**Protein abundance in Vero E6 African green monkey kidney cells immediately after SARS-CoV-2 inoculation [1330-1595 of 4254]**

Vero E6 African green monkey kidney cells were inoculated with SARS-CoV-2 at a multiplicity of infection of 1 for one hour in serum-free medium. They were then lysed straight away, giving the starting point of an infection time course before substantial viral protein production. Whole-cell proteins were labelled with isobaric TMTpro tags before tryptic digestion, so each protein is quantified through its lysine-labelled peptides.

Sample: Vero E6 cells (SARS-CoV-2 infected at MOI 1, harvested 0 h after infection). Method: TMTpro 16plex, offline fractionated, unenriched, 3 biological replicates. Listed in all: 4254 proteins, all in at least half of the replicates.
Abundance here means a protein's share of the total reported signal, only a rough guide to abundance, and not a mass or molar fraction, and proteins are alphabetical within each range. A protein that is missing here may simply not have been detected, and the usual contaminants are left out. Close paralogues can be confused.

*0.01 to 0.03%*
gene	protein_name
A0A0D9QVJ1	Uncharacterized protein
A0A0D9QY94	L-lactate dehydrogenase
A0A0D9R2T6	Prothymosin alpha
A0A0D9R541	LAM_G_DOMAIN domain-containing protein
A0A0D9R7N4	SMC_N domain-containing protein
A0A0D9R8Q0	Discs large MAGUK scaffold protein 1
A0A0D9R8T8	Mago homolog B, exon junction complex subunit
A0A0D9RB91	Transcription initiation factor IIF subunit alpha
A0A0D9RE60	CAP-ZIP_m domain-containing protein
A0A0D9RFY6	Josephin domain-containing protein
A0A0D9RGF2	Protein phosphatase 4 regulatory subunit 2
A0A0D9RLK7	V-type proton ATPase subunit D
A0A0D9RM30	ATP binding cassette subfamily D member 1
A0A0D9RXH8	ATPase dynein-related AAA domain-containing protein
A0A0D9RZY6	POM121 transmembrane nucleoporin C
A0A0D9S0B5	Beta-glucuronidase
A0A0D9S5T5	Myosin_tail_1 domain-containing protein
A0A0D9S956	PINc domain-containing protein
A0A0D9S9R8	Histone H2A
A0A0D9S9X3	Peptidyl-prolyl cis-trans isomerase
A0A0D9SD63	Tr-type G domain-containing protein
A0A0D9SE11	Ferritin
AACS	Acetoacetyl-CoA synthetase
AARS2	Alanyl-tRNA synthetase 2, mitochondrial
ACO1	Aconitase 1
ACTL6A	Actin like 6A
AFDN	Afadin, adherens junction formation factor
AGL	Amylo-alpha-1, 6-glucosidase, 4-alpha-glucanotransferase
AIP	Peptidylprolyl isomerase
AKAP12	A-kinase anchoring protein 12
AKAP9	A-kinase anchoring protein 9
AMOTL2	Angiomotin like 2
ANXA11	Annexin
AP2M1	Adaptor related protein complex 2 subunit mu 1
ARAP1	ArfGAP with RhoGAP domain, ankyrin repeat and PH domain 1
ARFIP1	ADP ribosylation factor interacting protein 1
ARHGAP18	Rho GTPase activating protein 18
ARHGEF28	Rho guanine nucleotide exchange factor 28
ATP6V1F	V-type proton ATPase subunit F
BCKDHA	2-oxoisovalerate dehydrogenase subunit alpha
BECN1	Beclin 1
BPNT1	3(2), 5-bisphosphate nucleotidase 1
BRD4	Bromodomain containing 4
BUB3	BUB3 mitotic checkpoint protein
CAPZA1	F-actin-capping protein subunit alpha
CAPZA2	F-actin-capping protein subunit alpha
CBLB	E3 ubiquitin-protein ligase CBL
CCDC25	Coiled-coil domain containing 25
CCDC50	Coiled-coil domain containing 50
CCDC6	Coiled-coil domain containing 6
CCN1	Cellular communication network factor 1
CD63	Tetraspanin
CD9	Tetraspanin
CDC27	Cell division cycle 27
CDH2	Cadherin 2
CEP290	Centrosomal protein 290
CHD3	Chromodomain helicase DNA binding protein 3
CHMP6	Charged multivesicular body protein 6
CHP1	Calcineurin like EF-hand protein 1
CHTOP	Chromatin target of PRMT1
CLIP2	CAP-Gly domain containing linker protein 2
CLTCL1	Clathrin heavy chain
COPS3	COP9 signalosome subunit 3
COPZ1	Coatomer subunit zeta
CRIP1	LIM zinc-binding domain-containing protein
CRNKL1	Crooked neck pre-mRNA splicing factor 1
CUL5	Cullin 5
CUTC	CutC copper transporter
CUX1	Homeobox protein cut-like
CWF19L1	CWF19 like cell cycle control factor 1
DCAF1	DDB1 and CUL4 associated factor 1
DECR1	2,4-dienoyl-CoA reductase 1
DIAPH1	Diaphanous related formin 1
DLG5	Discs large MAGUK scaffold protein 5
DLGAP5	DLG associated protein 5
DNAJC17	DnaJ heat shock protein family (Hsp40) member C17
DOCK1	Dedicator of cytokinesis 1
ECHDC1	Ethylmalonyl-CoA decarboxylase 1
EEF1E1	GST C-terminal domain-containing protein
EIF2S2	Eukaryotic translation initiation factor 2 subunit beta
EIF3G	Eukaryotic translation initiation factor 3 subunit G
ELOC	Elongin C
ENSA	Endosulfine alpha
EPCAM	Epithelial cell adhesion molecule
ERGIC1	Endoplasmic reticulum-golgi intermediate compartment 1
ERLIN1	ER lipid raft associated 1
ESYT2	Extended synaptotagmin 2
FAM207A	Family with sequence similarity 207 member A
FARP1	FERM, ARH/RhoGEF and pleckstrin domain protein 1
FAT1	FAT atypical cadherin 1
FECH	Ferrochelatase
FKBP15	Peptidylprolyl isomerase
FNBP1L	Formin binding protein 1 like
FNBP4	Formin binding protein 4
FOSL2	FOS like 2, AP-1 transcription factor subunit
FUBP3	Far upstream element binding protein 3
GABARAP	GABA type A receptor-associated protein
GALE	UDP-glucose 4-epimerase
GALK2	Galactokinase 2
GALNT7	Polypeptide N-acetylgalactosaminyltransferase
GAPVD1	GTPase activating protein and VPS9 domains 1
GCLC	Glutamate-cysteine ligase catalytic subunit
GNG12	Guanine nucleotide-binding protein subunit gamma
GNL3	G protein nucleolar 3
GOLGA5	Golgin A5
GPHN	Molybdopterin molybdenumtransferase
GPNMB	Glycoprotein nmb
GSS	Glutathione synthetase
H2AFX	Histone H2A
HCFC1	Host cell factor C1
HDHD5	Haloacid dehalogenase like hydrolase domain containing 5
HM13	Histocompatibility minor 13
HMG20A	High mobility group 20A
HMOX1	Heme oxygenase 1
HSD17B12	Hydroxysteroid 17-beta dehydrogenase 12
HSDL2	Hydroxysteroid dehydrogenase like 2
HSPG2	Heparan sulfate proteoglycan 2
IDH3G	Isocitrate dehydrogenase
IPO7	Importin 7
ITGA2	Integrin subunit alpha 2
ITGB2	Integrin beta
KANK2	KN motif and ankyrin repeat domains 2
KIF1B	Kinesin family member 1B
KRI1	KRI1 homolog
LIG1	DNA ligase
LRRFIP2	LRR binding FLII interacting protein 2
LSM14B	LSM family member 14B
LSM6	LSM6 homolog, U6 small nuclear RNA and mRNA degradation associated
MACROD1	Mono-ADP ribosylhydrolase 1
MARS	Methionyl-tRNA synthetase
MAX	MYC associated factor X
METTL3	Methyltransferase like 3
MICAL3	Microtubule associated monooxygenase, calponin and LIM domain containing 3
MLEC	Malectin
MOB3A	MOB kinase activator 3A
MORC2	MORC family CW-type zinc finger 2
MPP6	Membrane palmitoylated protein 6
MRPL2	Mitochondrial ribosomal protein L2
MRPL41	Mitochondrial ribosomal protein L41
MRPL51	Mitochondrial ribosomal protein L51
MRPL53	Mitochondrial ribosomal protein L53
MRPS25	Mitochondrial ribosomal protein S25
MRPS26	Mitochondrial ribosomal protein S26
MRRF	Mitochondrial ribosome recycling factor
MTREX	Mtr4 exosome RNA helicase
MVP	Major vault protein
MYO1E	Myosin IE
MYO9B	Myosin IXB
NAE1	NEDD8-activating enzyme E1 regulatory subunit
NBN	Nibrin
NCAPG	Non-SMC condensin I complex subunit G
NCAPG2	Non-SMC condensin II complex subunit G2
NCOA5	Nuclear receptor coactivator 5
NDC1	NDC1 transmembrane nucleoporin
NEDD1	NEDD1 gamma-tubulin ring complex targeting factor
NMD3	60S ribosomal export protein NMD3
NMRAL1	NmrA like redox sensor 1
NOP9	NOP9 nucleolar protein
NT5DC3	5-nucleotidase domain containing 3
NUB1	Negative regulator of ubiquitin like proteins 1
NUDCD2	NudC domain containing 2
NUFIP2	Nuclear FMR1 interacting protein 2
NUP188	Nucleoporin 188
NUP214	Nucleoporin 214
NUP50	Nucleoporin 50
OGT	O-linked N-acetylglucosamine (GlcNAc) transferase
ORC6	Origin recognition complex subunit 6
OSBP	Oxysterol-binding protein
OSBPL9	Oxysterol-binding protein
PALM	Paralemmin
PAXBP1	PAX3 and PAX7 binding protein 1
PCYT2	Phosphate cytidylyltransferase 2, ethanolamine
PDHX	Dihydrolipoamide acetyltransferase component of pyruvate dehydrogenase complex
PEG10	Paternally expressed 10
PGP	Phosphoglycolate phosphatase
PHPT1	Phosphohistidine phosphatase 1
PHRF1	PHD and ring finger domains 1
PIK3R1	Phosphoinositide-3-kinase regulatory subunit 1
PLEKHA5	Pleckstrin homology domain containing A5
PLGRKT	Plasminogen receptor with a C-terminal lysine
PLOD2	Procollagen-lysine,2-oxoglutarate 5-dioxygenase 2
PML	Promyelocytic leukemia
PMPCA	Peptidase, mitochondrial processing alpha subunit
PNO1	Partner of NOB1 homolog
POLD1	DNA polymerase
POLR2F	RNA polymerase II subunit F
PPIF	Peptidyl-prolyl cis-trans isomerase
PPP1R12C	Protein phosphatase 1 regulatory subunit
PPP1R14B	Protein phosphatase 1 regulatory inhibitor subunit 14B
PPP4R1	Protein phosphatase 4 regulatory subunit 1
PRPSAP1	Phosphoribosyl pyrophosphate synthetase associated protein 1
PSMB10	Proteasome subunit beta
PSMB9	Proteasome subunit beta
PSME3	Proteasome activator subunit 3
PTK7	Protein tyrosine kinase 7 (inactive)
PUM2	Pumilio RNA binding family member 2
PYGB	Alpha-1,4 glucan phosphorylase
RAB11A	RAB11A, member RAS oncogene family
RAB18	RAB18, member RAS oncogene family
RANBP1	RanBD1 domain-containing protein
RAP1GDS1	Rap1 GTPase-GDP dissociation stimulator 1
RB1	RB transcriptional corepressor 1
RBM27	RNA-binding protein 27
RBM34	RNA binding motif protein 34
RBM6	RNA binding motif protein 6
RNF214	Ring finger protein 214
RNMT	mRNA cap guanine-N7 methyltransferase
ROCK1	Rho-associated protein kinase
RPAP3	RNA polymerase II associated protein 3
RPL10L	Ribosomal protein L10 like
RPS11	Ribosomal protein S11
SAFB2	Scaffold attachment factor B2
SBDS	SBDS ribosome maturation factor
SDC2	Syndecan
SDSL	Serine dehydratase like
SEPTIN10	Septin 10
SF3B6	Splicing factor 3b subunit 6
SH3GLB1	SH3 domain containing GRB2 like, endophilin B1
SLC25A13	Solute carrier family 25 member 13
SMNDC1	Survival motor neuron domain containing 1
SNAP23	Synaptosome associated protein 23
SND1	Staphylococcal nuclease domain-containing protein
SNTB1	Syntrophin beta 1
SPDL1	Protein Spindly
SPG7	SPG7 matrix AAA peptidase subunit, paraplegin
SRRM1	Serine and arginine repetitive matrix 1
SRSF11	Serine and arginine rich splicing factor 11
STRN4	Striatin 4
SUPT6H	Transcription elongation factor spt6
SURF2	Surfeit 2
SUZ12	SUZ12 polycomb repressive complex 2 subunit
SYNM	Synemin
SYVN1	Synoviolin 1
TACC1	Transforming acidic coiled-coil containing protein 1
TEFM	Transcription elongation factor, mitochondrial
TFB1M	rRNA adenine N(6)-methyltransferase
TMED2	Transmembrane p24 trafficking protein 2
TMX1	Thioredoxin related transmembrane protein 1
TNS1	Tensin 1
TPP2	Tripeptidyl peptidase 2
TRIM47	Tripartite motif containing 47
TTC9C	Tetratricopeptide repeat domain 9C
TTI2	TELO2 interacting protein 2
TUBGCP2	Gamma-tubulin complex component
TUBGCP3	Gamma-tubulin complex component
TUFM	Elongation factor Tu
TYMS	Thymidylate synthetase
UACA	Uveal autoantigen with coiled-coil domains and ankyrin repeats
UBA3	Ubiquitin like modifier activating enzyme 3
UBR7	UBR-type domain-containing protein
UQCRB	Cytochrome b-c1 complex subunit 7
USO1	USO1 vesicle transport factor
USP14	Ubiquitin carboxyl-terminal hydrolase
VAC14	VAC14 component of PIKFYVE complex
VCAM1	Vascular cell adhesion molecule 1
WAPL	WAPL cohesin release factor
WDHD1	WD repeat and HMG-box DNA binding protein 1
WDR43	WD repeat domain 43
WNK1	WNK lysine deficient protein kinase 1
YLPM1	YLP motif containing 1
YTHDC2	YTH domain containing 2
YWHAH	Tyrosine 3-monooxygenase/tryptophan 5-monooxygenase activation protein eta
ZC3H4	Zinc finger CCCH-type containing 4
ZDHHC5	Palmitoyltransferase
ZFR	Zinc finger RNA binding protein
ZNF638	Zinc finger protein 638